Title: Serum proteome of adults after out-of-hospital cardiac arrest [1-230 of 461]

Serum was drawn from unconscious adults at 24, 48 and 72 hours after return of circulation following an out-of-hospital cardiac arrest. The patients took part in a trial that randomised them to targeted temperature management at 33 °C or 36 °C. Neurological outcome was graded six months later. This page pools every sample regardless of time point, temperature or outcome, so it describes the general serum protein make-up of this patient group.

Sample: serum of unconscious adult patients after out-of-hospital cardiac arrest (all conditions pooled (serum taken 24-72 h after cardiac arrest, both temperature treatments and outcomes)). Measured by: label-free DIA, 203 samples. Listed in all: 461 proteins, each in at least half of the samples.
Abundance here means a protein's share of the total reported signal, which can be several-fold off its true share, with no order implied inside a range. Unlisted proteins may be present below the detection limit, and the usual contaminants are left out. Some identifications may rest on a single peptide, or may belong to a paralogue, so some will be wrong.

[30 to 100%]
ALB (Albumin).

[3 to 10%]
P0DOX5 (Immunoglobulin gamma-1 heavy chain); SERPINA1 (Alpha-1-antitrypsin); TF (Serotransferrin).

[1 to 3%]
APOA1 (Apolipoprotein A-I); C3 (Complement C3); HP (Haptoglobin); HPX (Hemopexin); IGKC (Immunoglobulin kappa constant); ORM1 (Alpha-1-acid glycoprotein 1); ORM2 (Alpha-1-acid glycoprotein 2); P0DOX2 (Immunoglobulin alpha-2 heavy chain); P0DOX8 (Immunoglobulin lambda-1 light chain); SERPINA3 (Alpha-1-antichymotrypsin).

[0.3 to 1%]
A1BG (Alpha-1B-glycoprotein); A2M (Alpha-2-macroglobulin); AHSG (Alpha-2-HS-glycoprotein); APOA2 (Apolipoprotein A-II); APOC3 (Apolipoprotein C-III); APOH (Beta-2-glycoprotein 1); C4A (Complement C4-A); C4BPA (C4b-binding protein alpha chain); CFH (Complement factor H); CP (Ceruloplasmin); IGHA1 (Immunoglobulin heavy constant alpha 1); IGHG2 (Immunoglobulin heavy constant gamma 2).
IGHM (Immunoglobulin heavy constant mu); IGLC6 (Immunoglobulin lambda constant 6); ITIH4 (Inter-alpha-trypsin inhibitor heavy chain H4); KNG1 (Kininogen-1); P0DOX7 (Immunoglobulin kappa light chain); PZP (Pregnancy zone protein); SAA1 (Serum amyloid A-1 protein); SERPING1 (Plasma protease C1 inhibitor); TTR (Transthyretin); VTN (Vitronectin).

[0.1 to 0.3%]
AMBP (Protein AMBP); APCS (Serum amyloid P-component); APOA4 (Apolipoprotein A-IV); APOB (Apolipoprotein B-100); APOC1 (Apolipoprotein C-I); APOC2 (Apolipoprotein C-II); APOD (Apolipoprotein D); APOE (Apolipoprotein E); AZGP1 (Zinc-alpha-2-glycoprotein); C9 (Complement component C9); CFB (Complement factor B); CLU (Clusterin); F2 (Prothrombin); FN1 (Fibronectin); GC (Vitamin D-binding protein); HBA1 (Hemoglobin subunit alpha).
HBB (Hemoglobin subunit beta); HRG (Histidine-rich glycoprotein); HSP90AA1 (Heat shock protein HSP 90-alpha); IGHG3 (Immunoglobulin heavy constant gamma 3); IGHG4 (Immunoglobulin heavy constant gamma 4); IGHV1-69 (Immunoglobulin heavy variable 1-69); IGHV3-33 (Immunoglobulin heavy variable 3-33); IGHV3-7 (Immunoglobulin heavy variable 3-7); IGKV2-40/IGKV2D-40 (Immunoglobulin kappa variable 2-40); IGKV3-11 (Immunoglobulin kappa variable 3-11); IGKV3-15 (Immunoglobulin kappa variable 3-15); IGKV3-20 (Immunoglobulin kappa variable 3-20); IGKV3D-20 (Immunoglobulin kappa variable 3D-20); IGKV4-1 (Immunoglobulin kappa variable 4-1); IGLV1-47 (Immunoglobulin lambda variable 1-47); ITIH1 (Inter-alpha-trypsin inhibitor heavy chain H1).
ITIH2 (Inter-alpha-trypsin inhibitor heavy chain H2); JCHAIN (Immunoglobulin J chain); LRG1 (Leucine-rich alpha-2-glycoprotein); PLG (Plasminogen); PPBP (Platelet basic protein); SAA2 (Serum amyloid A-2 protein); SERPINC1 (Antithrombin-III).

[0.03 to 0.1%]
AFM (Afamin); AGT (Angiotensinogen); C1QA (Complement C1q subcomponent subunit A); C1QC (Complement C1q subcomponent subunit C); C1R (Complement C1r subcomponent); C1S (Complement C1s subcomponent); C4B (Complement C4-B); C5 (Complement C5); C6 (Complement component C6); CD5L (CD5 antigen-like).
CFI (Complement factor I); CRP (C-reactive protein); ERN1 (Serine/threonine-protein kinase/endoribonuclease IRE1); FCN3 (Ficolin-3); GSN (Gelsolin); HPR (Haptoglobin-related protein); IGHV1-2 (Immunoglobulin heavy variable 1-2); IGHV3-20 (Immunoglobulin heavy variable 3-20); IGHV3-23 (Immunoglobulin heavy variable 3-23); IGHV3-35 (Probable non-functional immunoglobulin heavy variable 3-35).
IGHV3-43 (Immunoglobulin heavy variable 3-43); IGHV3-49 (Immunoglobulin heavy variable 3-49); IGHV3-73 (Immunoglobulin heavy variable 3-73); IGHV3-74 (Immunoglobulin heavy variable 3-74); IGHV3-9 (Immunoglobulin heavy variable 3-9); IGHV4-34 (Immunoglobulin heavy variable 4-34); IGHV6-1 (Immunoglobulin heavy variable 6-1); IGKV1D-33/IGKV1-33 (Immunoglobulin kappa variable 1D-33); IGKV2-28/IGKV2D-28 (Immunoglobulin kappa variable 2-28); IGKV3D-15 (Immunoglobulin kappa variable 3D-15).
IGLV3-12 (Immunoglobulin lambda variable 3-12); IGLV3-9 (Immunoglobulin lambda variable 3-9); ITIH3 (Inter-alpha-trypsin inhibitor heavy chain H3); KLKB1 (Plasma kallikrein); LBP (Lipopolysaccharide-binding protein); LPA (Apolipoprotein(a)); PGLYRP2 (N-acetylmuramoyl-L-alanine amidase); PON1 (Serum paraoxonase/arylesterase 1); PROS1 (Vitamin K-dependent protein S); RBP4 (Retinol-binding protein 4).
SAA4 (Serum amyloid A-4 protein); SERPIND1 (Heparin cofactor 2); SERPINF1 (Pigment epithelium-derived factor); SERPINF2 (Alpha-2-antiplasmin).

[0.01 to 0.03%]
APOL1 (Apolipoprotein L1); APOM (Apolipoprotein M); C1QB (Complement C1q subcomponent subunit B); C2 (Complement C2); C7 (Complement component C7); C8A (Complement component C8 alpha chain); C8B (Complement component C8 beta chain); C8G (Complement component C8 gamma chain); CD14 (Monocyte differentiation antigen CD14); CFHR1 (Complement factor H-related protein 1); CFHR2 (Complement factor H-related protein 2); CFP (Properdin); CLEC3B (Tetranectin); CPB1 (Carboxypeptidase B); CPB2 (Carboxypeptidase B2); CPN2 (Carboxypeptidase N subunit 2); DEFA1/DEFA3 (Neutrophil defensin 1); F10 (Coagulation factor X); F12 (Coagulation factor XII); F9 (Coagulation factor IX); FGA (Fibrinogen alpha chain); GPX3 (Glutathione peroxidase 3); HABP2 (Factor VII-activating protease); IGFALS (Insulin-like growth factor-binding protein complex acid labile subunit); IGHV1-45 (Immunoglobulin heavy variable 1-45).
IGHV2-70D (Immunoglobulin heavy variable 2-70D); IGHV3-13 (Immunoglobulin heavy variable 3-13); IGHV3-15 (Immunoglobulin heavy variable 3-15); IGHV3-38 (Probable non-functional immunoglobulin heavy variable 3-38); IGHV3-64 (Immunoglobulin heavy variable 3-64); IGHV3-64D (Immunoglobulin heavy variable 3-64D); IGHV3-66 (Immunoglobulin heavy variable 3-66); IGHV3-72 (Immunoglobulin heavy variable 3-72); IGHV5-51 (Immunoglobulin heavy variable 5-51); IGKV1-17 (Immunoglobulin kappa variable 1-17); IGKV1-37/IGKV1D-37 (Probable non-functional immunoglobulinn kappa variable 1-37); IGKV1-5 (Immunoglobulin kappa variable 1-5); IGKV1-6 (Immunoglobulin kappa variable 1-6); IGKV1-8 (Immunoglobulin kappa variable 1-8); IGKV1D-13/IGKV1-13 (Immunoglobulin kappa variable 1D-13); IGKV1D-16 (Immunoglobulin kappa variable 1D-16); IGKV2-24 (Immunoglobulin kappa variable 2-24); IGKV3-7 (Probable non-functional immunoglobulin kappa variable 3-7); IGLC7 (Immunoglobulin lambda constant 7); IGLV1-40 (Immunoglobulin lambda variable 1-40); IGLV1-44 (Immunoglobulin lambda variable 1-44); IGLV2-14 (Immunoglobulin lambda variable 2-14); IGLV2-8 (Immunoglobulin lambda variable 2-8); IGLV3-19 (Immunoglobulin lambda variable 3-19); IGLV3-21 (Immunoglobulin lambda variable 3-21).
IGLV3-25 (Immunoglobulin lambda variable 3-25); IGLV5-45 (Immunoglobulin lambda variable 5-45); IGLV7-43 (Immunoglobulin lambda variable 7-43); IGLV8-61 (Immunoglobulin lambda variable 8-61); IGLV9-49 (Immunoglobulin lambda variable 9-49); LUM (Lumican); P0DOX3 (Immunoglobulin delta heavy chain); PF4 (Platelet factor 4); PF4V1 (Platelet factor 4 variant); SERPINA10 (Protein Z-dependent protease inhibitor); SERPINA4 (Kallistatin); SERPINA6 (Corticosteroid-binding globulin); SHBG (Sex hormone-binding globulin); VWF (von Willebrand factor); ZFHX3 (Zinc finger homeobox protein 3).

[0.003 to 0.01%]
APOF (Apolipoprotein F); ATRN (Attractin); B2M (Beta-2-microglobulin); BCHE (Cholinesterase); C1RL (Complement C1r subcomponent-like protein); C4BPB (C4b-binding protein beta chain); CFD (Complement factor D); CFHR4 (Complement factor H-related protein 4); CKM (Creatine kinase M-type); ECM1 (Extracellular matrix protein 1); EFEMP1 (EGF-containing fibulin-like extracellular matrix protein 1); F13B (Coagulation factor XIII B chain).
F5 (Coagulation factor V); FBLN1 (Fibulin-1); FCGR3A (Low affinity immunoglobulin gamma Fc region receptor III-A); FETUB (Fetuin-B); FGG (Fibrinogen gamma chain); GPLD1 (Phosphatidylinositol-glycan-specific phospholipase D); HBD (Hemoglobin subunit delta); IGF2 (Insulin-like growth factor 2); IGFBP6 (Insulin-like growth factor-binding protein 6); IGHV5-10-1 (Immunoglobulin heavy variable 5-10-1); IGKJ1 (Immunoglobulin kappa joining 1); IGKV1-16 (Immunoglobulin kappa variable 1-16).
IGKV1-39/IGKV1D-39 (Immunoglobulin kappa variable 1-39); IGKV1D-17 (Immunoglobulin kappa variable 1D-17); IGKV1D-8 (Immunoglobulin kappa variable 1D-8); IGKV2D-29 (Immunoglobulin kappa variable 2D-29); IGKV6-21 (Immunoglobulin kappa variable 6-21); IGKV6D-21 (Immunoglobulin kappa variable 6D-21); IGLV1-51 (Immunoglobulin lambda variable 1-51); IGLV2-11 (Immunoglobulin lambda variable 2-11); IGLV2-18 (Immunoglobulin lambda variable 2-18); IGLV3-1 (Immunoglobulin lambda variable 3-1); IGLV3-10 (Immunoglobulin lambda variable 3-10); LCAT (Phosphatidylcholine-sterol acyltransferase).
LGALS3BP (Galectin-3-binding protein); LYZ (Lysozyme C); MASP1 (Mannan-binding lectin serine protease 1); MASP2 (Mannan-binding lectin serine protease 2); NIBAN3 (Protein Niban 3); PROZ (Vitamin K-dependent protein Z); REG3A (Regenerating islet-derived protein 3-alpha); SELENOP (Selenoprotein P); SERPINA7 (Thyroxine-binding globulin); THBS1 (Thrombospondin-1).

Albumin, immunoglobulins, transferrin and alpha-1-antitrypsin lead the list, as expected for undepleted serum. Acute-phase proteins rank high, including serum amyloid A-1 and A-2, both alpha-1-acid glycoproteins, alpha-1-antichymotrypsin and haptoglobin. This fits the systemic inflammatory response that follows resuscitation after cardiac arrest. Values are shares of total measured protein intensity, not absolute concentrations. Most patients contributed samples at several time points, so the samples come from fewer individuals than their number suggests.